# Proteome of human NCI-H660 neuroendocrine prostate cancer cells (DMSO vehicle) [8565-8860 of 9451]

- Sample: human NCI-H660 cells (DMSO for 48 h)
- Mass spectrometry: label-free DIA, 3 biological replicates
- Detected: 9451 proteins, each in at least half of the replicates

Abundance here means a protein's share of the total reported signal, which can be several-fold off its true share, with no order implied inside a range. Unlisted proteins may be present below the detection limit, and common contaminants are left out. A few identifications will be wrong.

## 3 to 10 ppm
Gene name	Protein id
ABCC8	Q09428
ACAP3	Q96P50
AGGF1	Q8N302
APBA3	O96018
APC	P25054
APPBP2	Q92624
BMPR1A	P36894
BRINP2	Q9C0B6
CAMKMT	Q7Z624
CASC3	O15234
CELSR2	Q9HCU4
CHFR	Q96EP1
CLOCK	O15516
DHRS3	O75911
DUSP14	O95147
DZIP1L	Q8IYY4
EZH1	Q92800
FGFR1OP2	Q9NVK5
FMO4	P31512
GTF3C6	Q969F1
HDAC7	Q8WUI4
HMGXB3	Q12766
KIAA0586	Q9BVV6
KLF5	Q13887
LIX1L	Q8IVB5
LRP2	P98164
LRRC28	Q86X40
MOSPD1	Q9UJG1
MOSPD3	O75425
NFATC3	Q12968
NOL4L	A0A087X0N3
NOTCH3	Q9UM47
OSBPL5	Q9H0X9
PBX3	P40426
PEX11A	O75192
PEX7	O00628
PHLPP2	Q6ZVD8
PITX1	P78337
PKD2	Q13563
PKHD1L1	Q86WI1
PLK4	O00444
PORCN	Q9H237
RAB11FIP2	Q7L804
RAB11FIP5	Q9BXF6
RCBTB1	Q8NDN9
RHOU	Q7L0Q8
RNF166	Q96A37
RP9	Q8TA86
RWDD2A	Q9UIY3
SLC7A6OS	Q96CW6
SLF2	Q8IX21
SP8	Q8IXZ3
SPIN2A/SPIN2B	Q99865
ST18	O60284
SUSD3	Q96L08
TCHP	Q9BT92
TENT2	Q6PIY7
TIGD1	Q96MW7
TIMP1	P01033
TNFAIP8	O95379
TOX	O94900
TTC31	Q49AM3
UBL3	O95164
UCP2	P55851
UNKL	Q9H9P5
XPA	P23025
ZNF337	Q9Y3M9
ZNF419	Q96HQ0

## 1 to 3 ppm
Gene	Accession
ACP6	Q9NPH0
ACVR2A	P27037
ADCY3	O60266
AKIRIN1	Q9H9L7
ALAS1	P13196
ALDH3B1	P43353
ARAP2	Q8WZ64
ARL4C	P56559
ASB8	Q9H765
ASNSD1	Q9NWL6
ASTN1	O14525
ATG14	Q6ZNE5
BAHD1	Q8TBE0
BBS4	Q96RK4
BCAP29	Q9UHQ4
BRF2	Q9HAW0
BTBD7	Q9P203
C18orf21	Q32NC0
C4orf33	Q8N1A6
CALCB	P10092
CAMKV	Q8NCB2
CARMIL3	Q8ND23
CASD1	Q96PB1
CCDC120	Q96HB5
CCHCR1	Q8TD31
CD274	Q9NZQ7
CDC26	Q8NHZ8
CDC42EP1	Q00587
CDC42EP3	Q9UKI2
CDIN1	Q9Y2V0
CEP120	Q8N960
CEP128	Q6ZU80
CEP85L	Q5SZL2
CERK	Q8TCT0
CHST3	Q7LGC8
CKM	P06732
COL13A1	Q5TAT6
CPLANE2	Q9BU20
CSF1	P09603
DALRD3	Q5D0E6
DCBLD1	Q8N8Z6
DCHS1	Q96JQ0
DCLRE1A	Q6PJP8
DCLRE1C	Q96SD1
DHH	O43323
DNAJB14	Q8TBM8
DNAJB5	O75953
DNAJB9	Q9UBS3
DPY19L3	Q6ZPD9
DTWD1	Q8N5C7
DZIP3	Q86Y13
EDEM1	Q92611
EFNB1	P98172
EPHA1	P21709
ERICH1	Q86X53
ETS1	P14921
EURL	Q9NYK6
EVL	Q9UI08
FAM135B	Q49AJ0
FAM161A	Q3B820
FANCG	O15287
FANCL	Q9NW38
FBXL17	Q9UF56
FBXW7	Q969H0
FCGRT	P55899
FMOD	Q06828
FRMPD2	Q68DX3
FUT4	P22083
GANC	Q8TET4
GATA6	Q92908
GLRX	P35754
H2BC20P/H2BC19P	Q6DN03
HMBOX1	Q6NT76
HSF2	Q03933
HTD2	P86397
IER2	Q9BTL4
IGFALS	P35858
IGSF9	Q9P2J2
INPP5E	Q9NRR6
IQCJ-SCHIP1	B3KU38
IRAG2	A0A1B0GU45
ITGB1BP1	O14713
JARID2	Q92833
KALRN	O60229
KDM6B	O15054
KISS1R	Q969F8
KLHL20	Q9Y2M5
LAMA3	Q16787
LIN7B	Q9HAP6
LIPT1	Q9Y234
LMBR1	Q8WVP7
LRRC45	Q96CN5
LUZP1	Q86V48
MAGEF1	Q9HAY2
MAML1	Q92585
MAP3K11	Q16584
MAPK8IP1	Q9UQF2
MAST1	Q9Y2H9
METTL21A	Q8WXB1
MEX3C	Q5U5Q3
MGAT3	Q09327
MIB2	Q96AX9
MINDY2	Q8NBR6
MKS1	Q9NXB0
MLLT10	P55197
MORC4	Q8TE76
MSANTD2	Q6P1R3
MTF1	Q14872
MTSS2	Q765P7
N4BP2L2	Q92802
N4BP3	O15049
NDEL1	Q9GZM8
NECTIN3	Q9NQS3
NELL1	Q92832
NEURL1	O76050
NEURL1B	A8MQ27
NEUROG3	Q9Y4Z2
NEXMIF	Q5QGS0
OAF	Q86UD1
OBSCN	Q5VST9
OIP5	O43482
PAQR3	Q6TCH7
PHKA1	P46020
PIAS3	Q9Y6X2
PINX1	Q96BK5
PLD6	Q8N2A8
PLEK	P08567
PLEKHB1	Q9UF11
PLEKHG4	Q58EX7
PLPP5	Q8NEB5
PLTP	P55058
POC1B	Q8TC44
POLL	Q9UGP5
PPP1R18	Q6NYC8
PPP1R35	Q8TAP8
PRICKLE3	O43900
PTPRG	P23470
PUS10	Q3MIT2
RAB11FIP3	O75154
RAI2	Q9Y5P3
RASSF3	Q86WH2
RBM41	Q96IZ5
REEP3	Q6NUK4
RFNG	Q9Y644
RFWD3	Q6PCD5
RFX7	Q2KHR2
RIC8B	Q9NVN3
RNF130	Q86XS8
RTL6	Q6ICC9
RTN4R	Q9BZR6
SAT1	P21673
SCLT1	Q96NL6
SELENOS	Q9BQE4
SESN1	Q9Y6P5
SGCD	Q92629
SH3BP5L	Q7L8J4
SLC12A6	Q9UHW9
SLC25A28	Q96A46
SLC37A1	P57057
SLC4A10	Q6U841
SLC6A8	P48029
SLC9A7	Q96T83
SMIM10L1	P0DMW3
SNAP91	O60641
SNRNP48	Q6IEG0
SNUPN	O95149
SNX19	Q92543
SOX12	O15370
SPRED1	Q7Z699
SRGAP3	O43295
STK32A	Q8WU08
STRIP2	Q9ULQ0
SULT1A1	P50225
SYN3	O14994
SYT4	Q9H2B2
TAF1C	Q15572
TBC1D14	Q9P2M4
TBC1D16	Q8TBP0
TBC1D20	Q96BZ9
TBC1D9	Q6ZT07
TCF3	P15923
TCTN1	Q2MV58
TGFBR3	Q03167
THAP10	Q9P2Z0
THAP4	Q8WY91
THSD4	Q6ZMP0
TICAM1	Q8IUC6
TLNRD1	Q9H1K6
TMEM134	Q9H6X4
TMEM181	Q9P2C4
TMEM268	Q5VZI3
TMEM39A	Q9NV64
TMOD2	Q9NZR1
TP53I13	Q8NBR0
TPD52L1	Q16890
TSC22D2	O75157
TTC33	Q6PID6
TTLL4	Q14679
TTLL5	Q6EMB2
TUBA8	Q9NY65
UBALD1	Q8TB05
UFSP1	Q6NVU6
ULK4	Q96C45
UQCC4	Q4G0I0
USP25	Q9UHP3
VAMP4	O75379
VWA1	Q6PCB0
WDR90	Q96KV7
WNK3	Q9BYP7
ZBTB12	Q9Y330
ZBTB39	O15060
ZBTB48	P10074
ZKSCAN4	Q969J2
ZMYND19	Q96E35
ZNF106	Q9H2Y7
ZNF141	Q15928
ZNF142	P52746
ZNF217	O75362
ZNF235	Q14590
ZNF267	Q14586
ZNF320	A2RRD8
ZNF329	Q86UD4
ZNF407	Q9C0G0
ZNF444	Q8N0Y2
ZNF467	Q7Z7K2
ZNF721	Q8TF20
ZNF805	Q5CZA5
ZXDC	Q2QGD7